Title: Mus musculus Avil – Advillin

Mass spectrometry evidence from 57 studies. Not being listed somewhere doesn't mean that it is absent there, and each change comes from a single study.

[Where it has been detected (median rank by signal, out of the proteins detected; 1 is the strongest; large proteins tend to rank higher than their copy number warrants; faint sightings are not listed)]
colon tuft cells  no. 50 of 830 (1 study)
dorsal root ganglion  no. 230 of 7900 (3 studies, 180 to 300)
peripheral nerve  no. 270 of 2900 (1 study)
iKras PDAC cells  no. 360 of 5100 (1 study)
sciatic nerve  no. 580 of 5500 (6 studies, 150 to 970)
gastric epithelial cells  no. 750 of 4400 (1 study)
mast cells  no. 1000 of 6600 (1 study)
TtT/GF cells  no. 570 of 2000 (1 study)
Hepa 1-6 cells  no. 1100 of 4500 (1 study)
lung tumor  no. 1100 of 4400 (1 study)
natural killer cells  no. 1300 of 4600 (2 studies, 410 to 2100)
stomach  no. 2000 of 7700 (3 studies, 1100 to 5200)
Neuro-2a cells  no. 1600 of 3500 (1 study)
spinal cord  no. 1600 of 3400 (4 studies, 1300 to 1700)
RAW264.7 cells  no. 2100 of 4900 (1 study)
Paneth cells (Mus musculus with Salmonella enterica)  no. 2400 of 4600 (1 study)
large intestine  no. 3200 of 7300 (1 study)
jejunum  no. 3300 of 7600 (2 studies, 3100 to 3600)
brainstem  no. 2700 of 5000 (2 studies, 1700 to 3700)
NSC-34 cells  no. 3200 of 6300 (1 study)
Th2 cells  no. 3600 of 7100 (1 study)
brain  no. 4200 of 9400 (3 studies, 4100 to 5800)
intestine  no. 3200 of 5300 (2 studies, 1700 to 4700)
Paneth cells  no. 3000 of 4600 (1 study)
small intestine  no. 3200 of 5200 (1 study)
cytotoxic T cells  no. 3800 of 6800 (2 studies, 3500 to 4200)
pancreatic cancer organoids  no. 3400 of 5100 (1 study)
thymus  no. 4300 of 8000 (1 study)
subcutaneous white adipose tissue  no. 4100 of 7100 (2 studies, 2900 to 5300)
paw skin  no. 4200 of 6900 (2 studies, 4200 to 4300)
colon epithelial cells  no. 4700 of 7700 (1 study)

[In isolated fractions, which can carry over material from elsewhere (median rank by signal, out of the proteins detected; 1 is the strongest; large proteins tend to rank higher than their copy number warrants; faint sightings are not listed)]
9091 pancreatic cancer cells, culture medium  no. 250 of 2700 (1 study)
tail tendon, soluble fraction  no. 350 of 2600 (1 study)
iKras PDAC cells, OOPS organic phase  no. 450 of 2800 (1 study)
spinal cord, insoluble fraction  no. 560 of 3800 (1 study)

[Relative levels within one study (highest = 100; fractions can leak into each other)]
brain 100, liver 32, kidney 31
stomach 100, subcutaneous white adipose tissue 29, large intestine 26, small intestine 19, down to spleen 9
dorsal root ganglion 100, sciatic nerve 65, dorsal spinal cord 25, paw skin 4

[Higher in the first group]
cultured Kras-driven mouse cancer cells (PMXS vector control line) | 24 h starvation vs untreated | 1.5x (n=3)
in vitro activated cytotoxic T lymphocytes from mouse, maintained in IL-2 | Usp30 knockout vs wild type, IL-2 maintained | 4.2x (n=4)
in vitro activated cytotoxic T lymphocytes from mouse, maintained in IL-2 | Usp30 knockout vs wild type, both restimulated with anti-CD3 for 4.5 h | 3.1x (n=4)
in vitro activated cytotoxic T lymphocytes from mouse, maintained in IL-2 | Usp30 knockout vs wild type, both restimulated with anti-CD3 for 4.5 h plus cycloheximide | 4.6x (n=4)
gastrocnemius muscle of adult male mice | COX10 knockout vs wild type | quantified only in COX10 knockout (n=3)
heart tissue of mice | heterozygous Chchd10 mutant knock-in vs wild type | 3x (n=4)
immortalized adult-derived mouse microglial (IMG) cells | Kdm5b knockout pool vs wild type | 3.1x (n=3)
cultured primary mouse mast cells | IgE and IL-33 vs untreated | 3.2x (n=4)
cultured primary mouse mast cells | IL-4 and IL-33 vs untreated | 2.7x (n=4)
cultured primary mouse mast cells | IgE, IL-4 and IL-33 vs untreated | 2x (n=4)
mouse RAW264.7 macrophage cell line | IL-4 (48 h) vs untreated | 2.3x (n=3, technical repeats)
skeletal muscle of C57BL/6N mice | CAG-TFAM overexpression vs control | 2.7x (n=4)
laser-microdissected type I fibers of soleus and tibialis anterior muscle from mice | homozygous R349P desmin knock-in vs wild type, type I fibers | quantified only in HOM type I (n=3)

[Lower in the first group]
secreted proteins in concentrated culture supernatant of mouse 9091 pancreatic cancer cells | trametinib plus nintedanib (7 days) vs untreated | 3.2x (n=3)
C2C12 mouse myoblast cells | Zbed6 knockout vs wild type | 8.2x
mouse embryonic fibroblasts and early iPSC colonies during reprogramming with Yamanaka factors | CYLD-deficient vs wild-type, day 3 of reprogramming | 1.9x (n=3)
mouse embryonic fibroblasts and early iPSC colonies during reprogramming with Yamanaka factors | CYLD-deficient vs wild-type, day 4 of reprogramming | 4x (n=3)
intestinal epithelial cells isolated from the colon of mice | wild-type Citrobacter rodentium infection vs uninfected | 1.4x (n=2)

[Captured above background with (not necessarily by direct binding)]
streptavidin pull-downs from plantar paw skin of adult mice fed biotin water | Advillin-Cre TurboID vs Cre-negative control, both given biotin water | 88x (n=9)
pull-downs with biotinylated peptides from sciatic nerve axoplasm of mice | R3 peptide pull-down vs A3 control peptide pull-down | quantified only in R3 peptide (n=3)

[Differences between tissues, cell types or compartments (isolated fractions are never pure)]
Mus musculus | tuft cells vs secretory progenitors and deep crypt secretory cells | 49x higher (n=3)
Mus musculus | cTECs vs mTECs | 3.2x lower (n=3)
Mus musculus | dorsal spinal cord vs dorsal root ganglia | 3.9x lower (n=6)
Mus musculus | kidney vs brain | 3.3x lower (n=2)
Mus musculus | Lgr5-high cells vs Lgr5-low cells | 1.6x higher (n=12)
Mus musculus | liver vs brain | 3.2x lower (n=2)